Title: TGGT1_232230 ribosomal protein RPL30 in Toxoplasma gondii

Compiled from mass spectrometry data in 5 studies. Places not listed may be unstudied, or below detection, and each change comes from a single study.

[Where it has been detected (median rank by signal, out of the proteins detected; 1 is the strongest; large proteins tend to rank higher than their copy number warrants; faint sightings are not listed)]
* tachyzoites	#380 of 4400 (3 studies, 280 to 910)
* cultured cells	#360 of 2600 (1 study)

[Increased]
* Toxoplasma gondii infection vs uninfected, in cultured human cells: quantified only in infected (n=6)